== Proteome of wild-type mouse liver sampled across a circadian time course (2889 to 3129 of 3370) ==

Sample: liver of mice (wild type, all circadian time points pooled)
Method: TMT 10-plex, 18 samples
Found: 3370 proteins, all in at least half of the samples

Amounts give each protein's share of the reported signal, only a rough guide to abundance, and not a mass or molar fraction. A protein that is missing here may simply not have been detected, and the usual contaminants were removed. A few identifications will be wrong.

Cybb – NADPH oxidase 2: 7.1 ppm, seen in 9 of 18
Ptprd – Receptor-type tyrosine-protein phosphatase delta: 7.1 ppm
Mrpl51 – Large ribosomal subunit protein mL51: 7.1 ppm, seen in 9 of 18
Itgal – Integrin alpha-L: 7.1 ppm
Ppfibp2 – Liprin-beta-2: 7.1 ppm
Rbm17 – Splicing factor 45: 7.1 ppm, seen in 9 of 18
Dpy30 – Protein dpy-30 homolog: 7.1 ppm, seen in 9 of 18
Wasl – Actin nucleation-promoting factor WASL: 7 ppm, seen in 9 of 18
Psmb5 – Proteasome subunit beta type-5: 7 ppm, seen in 9 of 18
Khdrbs3 – KH domain-containing, RNA-binding, signal transduction-associated protein 3: 7 ppm, seen in 9 of 18
Sdr39u1 – Epimerase family protein SDR39U1: 7 ppm, seen in 9 of 18
Daam1 – Disheveled-associated activator of morphogenesis 1: 7 ppm
Cnot1 – CCR4-NOT transcription complex subunit 1: 7 ppm
Pspc1 – Paraspeckle component 1: 7 ppm
Bdh2 – Dehydrogenase/reductase SDR family member 6: 6.9 ppm, seen in 9 of 18
Lars2 – Probable leucine--tRNA ligase, mitochondrial: 6.9 ppm
Ybx1 – Y-box-binding protein 1: 6.9 ppm
Rbms1 – RNA-binding motif, single-stranded-interacting protein 1: 6.9 ppm
Mst1 – Hepatocyte growth factor-like protein: 6.9 ppm
Glyr1 – Cytokine-like nuclear factor N-PAC: 6.9 ppm
Aars2 – Alanine--tRNA ligase, mitochondrial: 6.8 ppm
Hars1 – Histidine--tRNA ligase, cytoplasmic: 6.8 ppm
Slc16a10 – Monocarboxylate transporter 10: 6.8 ppm
Arhgdib – Rho GDP-dissociation inhibitor 2: 6.8 ppm
Srebf1 – Sterol regulatory element-binding protein 1: 6.8 ppm, seen in 9 of 18
Trmt10c – tRNA methyltransferase 10 homolog C: 6.8 ppm
Me2/Me3 – NAD-dependent malic enzyme, mitochondrial: 6.7 ppm
Myadm – Myeloid-associated differentiation marker: 6.7 ppm
St3gal4 – CMP-N-acetylneuraminate-beta-galactosamide-alpha-2,3-sialyltransferase 4: 6.7 ppm
Isca1 – Iron-sulfur cluster assembly 1 homolog, mitochondrial: 6.7 ppm
Adi1 – Acireductone dioxygenase: 6.6 ppm
Ldah – Lipid droplet-associated hydrolase: 6.6 ppm
Usp47 – Ubiquitin carboxyl-terminal hydrolase 47: 6.6 ppm
Mrps21 – Small ribosomal subunit protein bS21m: 6.6 ppm
Ifi204/Ifi205a/Mndal – Interferon-activable protein 204: 6.5 ppm, seen in 9 of 18
Atp9a – Probable phospholipid-transporting ATPase IIA: 6.5 ppm, seen in 9 of 18
Bco2 – Carotenoid-cleaving dioxygenase, mitochondrial: 6.5 ppm
Blvra – Biliverdin reductase A: 6.5 ppm
Elmod2 – ELMO domain-containing protein 2: 6.5 ppm
Cdc5l – Cell division cycle 5-like protein: 6.5 ppm
Homer2 – Homer protein homolog 2: 6.5 ppm
Polr2b – DNA-directed RNA polymerase II subunit RPB2: 6.5 ppm
Atp7b – Copper-transporting ATPase 2: 6.4 ppm
Bcl2l1 – Bcl-2-like protein 1: 6.4 ppm
Skic8 – Superkiller complex protein 8: 6.4 ppm
Pex11b – Peroxisomal membrane protein 11B: 6.3 ppm, seen in 9 of 18
Nup43 – Nucleoporin Nup43: 6.3 ppm
Pawr – PRKC apoptosis WT1 regulator protein: 6.3 ppm, seen in 9 of 18
Nagpa – N-acetylglucosamine-1-phosphodiester alpha-N-acetylglucosaminidase: 6.3 ppm
Pdcd4 – Programmed cell death protein 4: 6.3 ppm
Optn – Optineurin: 6.3 ppm, seen in 9 of 18
Sh3gl1 – Endophilin-A2: 6.2 ppm
Tmx4 – Thioredoxin-related transmembrane protein 4: 6.2 ppm, seen in 9 of 18
Ca1 – Carbonic anhydrase 1: 6.2 ppm, seen in 9 of 18
Sympk – Symplekin: 6.2 ppm
Mecp2 – Methyl-CpG-binding protein 2: 6.2 ppm, seen in 9 of 18
Mblac2 – Acyl-coenzyme A thioesterase MBLAC2: 6.2 ppm
Ppp1r12a – Protein phosphatase 1 regulatory subunit 12A: 6.2 ppm
Rap2c – Ras-related protein Rap-2c: 6.2 ppm
Usp19 – Ubiquitin carboxyl-terminal hydrolase 19: 6.1 ppm
Rab43 – Ras-related protein Rab-43: 6.1 ppm
Idnk – Probable gluconokinase: 6.1 ppm, seen in 9 of 18
Pelo – Protein pelota homolog: 6.1 ppm
Sqstm1 – Sequestosome-1: 6.1 ppm
Clip1 – CAP-Gly domain-containing linker protein 1: 6 ppm
Timmdc1 – Complex I assembly factor TIMMDC1, mitochondrial: 6 ppm
Slc25a25 – Mitochondrial adenyl nucleotide antiporter SLC25A25: 6 ppm, seen in 9 of 18
Pdf – Peptide deformylase, mitochondrial: 5.9 ppm
Vwf – von Willebrand factor: 5.9 ppm
Ppic – Peptidyl-prolyl cis-trans isomerase C: 5.9 ppm, seen in 9 of 18
Tut7 – Terminal uridylyltransferase 7: 5.9 ppm
Smpd1 – Sphingomyelin phosphodiesterase: 5.9 ppm
Mrpl10 – Large ribosomal subunit protein uL10m: 5.9 ppm
Bmp2k – BMP-2-inducible protein kinase: 5.9 ppm
Nat2 – Arylamine N-acetyltransferase 2: 5.9 ppm
Kif21a – Kinesin-like protein KIF21A: 5.8 ppm
Anp32e – Acidic leucine-rich nuclear phosphoprotein 32 family member E: 5.8 ppm
Kpna6 – Importin subunit alpha-7: 5.8 ppm, seen in 9 of 18
Smarcb1 – SWI/SNF-related matrix-associated actin-dependent regulator of chromatin subfamily B member 1: 5.8 ppm
Hip1 – Huntingtin-interacting protein 1: 5.7 ppm
Pf4 – Platelet factor 4: 5.7 ppm, seen in 9 of 18
Rnpep – Aminopeptidase B: 5.7 ppm, seen in 9 of 18
Rcc2 – Protein RCC2: 5.7 ppm
Miga2 – Mitoguardin 2: 5.6 ppm
Ccdc127 – Coiled-coil domain-containing protein 127: 5.6 ppm, seen in 9 of 18
Csrp3 – Cysteine and glycine-rich protein 3: 5.6 ppm, seen in 9 of 18
Ubxn1 – UBX domain-containing protein 1: 5.6 ppm
Taf15 – TAF15 RNA polymerase II, TATA box binding protein (TBP)-associated factor: 5.6 ppm
Dhx29 – ATP-dependent RNA helicase DHX29: 5.6 ppm
Acy1 – Aminoacylase-1: 5.5 ppm
Vasp – Vasodilator-stimulated phosphoprotein: 5.5 ppm
Degs1 – Sphingolipid delta(4)-desaturase DES1: 5.5 ppm
Dpysl3 – Dihydropyrimidinase-related protein 3: 5.5 ppm, seen in 9 of 18
Mrps18a – Large ribosomal subunit protein mL66: 5.5 ppm
Ap3d1 – AP-3 complex subunit delta-1: 5.5 ppm
Rfk – Riboflavin kinase: 5.5 ppm
Cdc37 – Hsp90 co-chaperone Cdc37: 5.4 ppm
Eif1/Eif1b – Eukaryotic translation initiation factor 1: 5.4 ppm
St3gal1 – CMP-N-acetylneuraminate-beta-galactosamide-alpha-2,3-sialyltransferase 1: 5.4 ppm
Prkacb – cAMP-dependent protein kinase catalytic subunit beta: 5.4 ppm, seen in 9 of 18
Tspan9 – Tetraspanin-9: 5.4 ppm
Cetn2/Cetn1 – Centrin-2: 5.4 ppm
Arhgef7 – Rho guanine nucleotide exchange factor 7: 5.3 ppm
Rpusd3 – Mitochondrial mRNA pseudouridine synthase Rpusd3: 5.3 ppm
Fkbp15 – FK506-binding protein 15: 5.3 ppm
Gcc2 – GRIP and coiled-coil domain-containing protein 2: 5.3 ppm
Q9CWB7 – Glutaredoxin-like protein C5orf63 homolog: 5.3 ppm, seen in 9 of 18
Ncoa5 – Nuclear receptor coactivator 5: 5.3 ppm
Rnf121 – E3 ubiquitin ligase Rnf121: 5.3 ppm
Fermt3 – Fermitin family homolog 3: 5.3 ppm
Bfar – Bifunctional apoptosis regulator: 5.3 ppm
Qrsl1 – Glutamyl-tRNA(Gln) amidotransferase subunit A, mitochondrial: 5.3 ppm, seen in 9 of 18
Clec2d/Clec2g – C-type lectin domain family 2 member D: 5.3 ppm
Nectin2 – Nectin-2: 5.2 ppm
Sparc – SPARC: 5.2 ppm
Bud31 – Protein BUD31 homolog: 5.2 ppm, seen in 9 of 18
Snw1 – SNW domain-containing protein 1: 5.2 ppm, seen in 9 of 18
Rp2 – Protein XRP2: 5.1 ppm, seen in 9 of 18
Pitpna – Phosphatidylinositol transfer protein alpha isoform: 5.1 ppm
Polr2e – DNA-directed RNA polymerases I, II, and III subunit RPABC1: 5.1 ppm
Parva – Alpha-parvin: 5.1 ppm
Arfip1 – Arfaptin-1: 5.1 ppm
Fbn1 – Fibrillin-1: 5.1 ppm
Septin4 – Septin-4: 5.1 ppm
Gxylt1 – Glucoside xylosyltransferase 1: 5 ppm
Slk – STE20-like serine/threonine-protein kinase: 5 ppm
Tmtc3 – Protein O-mannosyl-transferase TMTC3: 4.9 ppm, seen in 9 of 18
Col5a2 – Collagen alpha-2(V) chain: 4.9 ppm, seen in 9 of 18
Grb2 – Growth factor receptor-bound protein 2: 4.9 ppm
Kdm1a – Lysine-specific histone demethylase 1A: 4.9 ppm, seen in 9 of 18
B4gat1 – Beta-1,4-glucuronyltransferase 1: 4.9 ppm
Atpaf2 – ATP synthase mitochondrial F1 complex assembly factor 2: 4.9 ppm
Upp1 – Uridine phosphorylase 1: 4.9 ppm
Cul5 – Cullin-5: 4.9 ppm
Ddx42 – ATP-dependent RNA helicase DDX42: 4.8 ppm
Cdc42ep4 – Cdc42 effector protein 4: 4.8 ppm
Cutc – Copper homeostasis protein cutC homolog: 4.8 ppm, seen in 9 of 18
Xpnpep1 – Xaa-Pro aminopeptidase 1: 4.8 ppm
Asah2 – Neutral ceramidase: 4.8 ppm, seen in 9 of 18
Wdr91 – WD repeat-containing protein 91: 4.8 ppm
Txlna – Alpha-taxilin: 4.8 ppm
Mtus1 – Microtubule-associated tumor suppressor 1 homolog: 4.8 ppm
Aup1 – Lipid droplet-regulating VLDL assembly factor AUP1: 4.8 ppm
Ppcs – Phosphopantothenate--cysteine ligase: 4.7 ppm
Bcas2 – Pre-mRNA-splicing factor SPF27: 4.7 ppm
Pxmp4 – Peroxisomal membrane protein 4: 4.7 ppm, seen in 9 of 18
Gart – Trifunctional purine biosynthetic protein adenosine-3: 4.7 ppm
Dio1 – Type I iodothyronine deiodinase: 4.7 ppm, seen in 9 of 18
Prmt1 – Protein arginine N-methyltransferase 1: 4.7 ppm, seen in 9 of 18
Ppp1r3b – Protein phosphatase 1 regulatory subunit 3B: 4.6 ppm, seen in 9 of 18
Crb3 – Protein crumbs homolog 3: 4.6 ppm, seen in 9 of 18
Serpina10 – Protein Z-dependent protease inhibitor: 4.6 ppm, seen in 9 of 18
Akap9 – A-kinase anchor protein 9: 4.6 ppm
Pik3c2a – Phosphatidylinositol 4-phosphate 3-kinase C2 domain-containing subunit alpha: 4.6 ppm
Rabggta – Geranylgeranyl transferase type-2 subunit alpha: 4.5 ppm
Srrm1 – Serine/arginine repetitive matrix protein 1: 4.5 ppm
Dut – Deoxyuridine 5'-triphosphate nucleotidohydrolase: 4.5 ppm
Tubg2/Tubg1 – Tubulin gamma-2 chain: 4.5 ppm
Ddc – Aromatic-L-amino-acid decarboxylase: 4.5 ppm, seen in 9 of 18
Nudt16/Nudt16l1 – U8 snoRNA-decapping enzyme: 4.5 ppm
Snapin – SNARE-associated protein Snapin: 4.5 ppm
Dhx30 – ATP-dependent RNA helicase DHX30: 4.5 ppm
Ciao1 – Probable cytosolic iron-sulfur protein assembly protein CIAO1: 4.5 ppm
Ogfr – Opioid growth factor receptor: 4.4 ppm
Dhrs11 – Dehydrogenase/reductase SDR family member 11: 4.4 ppm
Enpp6 – Glycerophosphocholine cholinephosphodiesterase ENPP6: 4.4 ppm
Tsn – Translin: 4.4 ppm
Hip1r – Huntingtin-interacting protein 1-related protein: 4.4 ppm
Pip4p1 – Type 1 phosphatidylinositol 4,5-bisphosphate 4-phosphatase: 4.3 ppm
Nvl – Nuclear valosin-containing protein-like: 4.3 ppm
Esam – Endothelial cell-selective adhesion molecule: 4.3 ppm, seen in 9 of 18
Lipt2 – Octanoyl-[acyl-carrier-protein]:protein N-octanoyltransferase LIPT2, mitochondrial: 4.3 ppm, seen in 9 of 18
Mob4 – MOB-like protein phocein: 4.3 ppm
Capg – Macrophage-capping protein: 4.2 ppm
Vps26b – Vacuolar protein sorting-associated protein 26B: 4.2 ppm, seen in 9 of 18
Exosc8 – Exosome complex component RRP43: 4.2 ppm
Nup85 – Nuclear pore complex protein Nup85: 4.2 ppm, seen in 9 of 18
Acox3 – Peroxisomal acyl-coenzyme A oxidase 3: 4.2 ppm
F12 – Coagulation factor XII: 4.2 ppm
Rab11fip2/Rab11fip1 – Rab11 family-interacting protein 2: 4.1 ppm, seen in 9 of 18
Exoc8 – Exocyst complex component 8: 4.1 ppm
Tmem230 – Transmembrane protein 230: 4.1 ppm
Golga3 – Golgin subfamily A member 3: 4.1 ppm
Sf3b4 – Splicing factor 3B subunit 4: 4.1 ppm, seen in 9 of 18
F9 – Coagulation factor IX: 4.1 ppm, seen in 9 of 18
Hectd3 – E3 ubiquitin-protein ligase HECTD3: 4.1 ppm
Ppm1a – Protein phosphatase 1A: 4 ppm, seen in 9 of 18
Cst3 – Cystatin-C: 4 ppm
Slco2a1 – Solute carrier organic anion transporter family member 2A1: 4 ppm
Itfg1 – T-cell immunomodulatory protein: 4 ppm, seen in 9 of 18
Hbb-b2 – Hemoglobin subunit beta-2: 4 ppm
Nup214 – Nuclear pore complex protein Nup214: 4 ppm
Crip2 – Cysteine-rich protein 2: 3.9 ppm
Jmjd8 – JmjC domain-containing protein 8: 3.9 ppm, seen in 9 of 18
Mlf2 – Myeloid leukemia factor 2: 3.9 ppm
Palmd – Palmdelphin: 3.9 ppm
Hgfac – Hepatocyte growth factor activator serine protease: 3.9 ppm
Prox1 – Prospero homeobox protein 1: 3.9 ppm
Tmem115 – Transmembrane protein 115: 3.9 ppm
Cyp2b10 – Cytochrome P450 2B10: 3.9 ppm, seen in 9 of 18
Tmem201 – Transmembrane protein 201: 3.9 ppm
Tcf25 – Ribosome quality control complex subunit TCF25: 3.9 ppm, seen in 9 of 18
Ttpa – Alpha-tocopherol transfer protein: 3.8 ppm, seen in 9 of 18
Nudcd2 – NudC domain-containing protein 2: 3.8 ppm
Nup210 – Nuclear pore membrane glycoprotein 210: 3.8 ppm
Lamb1 – Laminin subunit beta-1: 3.8 ppm
Shroom2 – Protein Shroom2: 3.8 ppm, seen in 9 of 18
Igfbp7 – Insulin-like growth factor-binding protein 7: 3.8 ppm, seen in 9 of 18
Lama5 – Laminin subunit alpha-5: 3.8 ppm
Rint1 – RAD50-interacting protein 1: 3.8 ppm
Glmp – Glycosylated lysosomal membrane protein: 3.7 ppm
Prep – Prolyl endopeptidase: 3.7 ppm
Gamt – Guanidinoacetate N-methyltransferase: 3.7 ppm
Sdf4 – 45 kDa calcium-binding protein: 3.7 ppm
Smpd4 – Sphingomyelin phosphodiesterase 4: 3.7 ppm
Gypc – Glycophorin-C: 3.7 ppm
Pgp – Glycerol-3-phosphate phosphatase: 3.7 ppm, seen in 9 of 18
Prrc2a – Protein PRRC2A: 3.6 ppm
Exosc7 – Exosome complex exonuclease RRP42: 3.6 ppm
Cul3 – Cullin-3: 3.6 ppm
Fxr2 – RNA-binding protein FXR2: 3.6 ppm
Ndufaf7 – Protein arginine methyltransferase NDUFAF7, mitochondrial: 3.6 ppm
Stra6l – Stimulated by retinoic acid gene 6 protein-like: 3.6 ppm, seen in 9 of 18
Il6st – Interleukin-6 receptor subunit beta: 3.5 ppm
Eml4 – Echinoderm microtubule-associated protein-like 4: 3.5 ppm, seen in 9 of 18
Sbf1 – Myotubularin-related protein 5: 3.5 ppm
Prkca – Protein kinase C alpha type: 3.5 ppm, seen in 9 of 18
Pde3b – cGMP-inhibited 3',5'-cyclic phosphodiesterase 3B: 3.5 ppm, seen in 9 of 18
Ang – Angiogenin: 3.5 ppm, seen in 9 of 18
Kiaa2013 – Uncharacterized protein KIAA2013: 3.5 ppm
Atp9b – Probable phospholipid-transporting ATPase IIB: 3.5 ppm
Itga3 – Integrin alpha-3: 3.5 ppm, seen in 9 of 18
Nup88 – Nuclear pore complex protein Nup88: 3.5 ppm
Tyk2 – Non-receptor tyrosine-protein kinase TYK2: 3.4 ppm
Mvk – Mevalonate kinase: 3.4 ppm, seen in 9 of 18
Xrcc6 – X-ray repair cross-complementing protein 6: 3.4 ppm
Nmnat1 – Nicotinamide/nicotinic acid mononucleotide adenylyltransferase 1: 3.4 ppm, seen in 9 of 18
Capn1 – Calpain-1 catalytic subunit: 3.4 ppm
St3gal3 – CMP-N-acetylneuraminate-beta-1,4-galactoside alpha-2,3-sialyltransferase: 3.4 ppm
Hsdl1 – Inactive hydroxysteroid dehydrogenase-like protein 1: 3.4 ppm, seen in 9 of 18
Cox14 – Cytochrome c oxidase assembly protein COX14: 3.3 ppm, seen in 9 of 18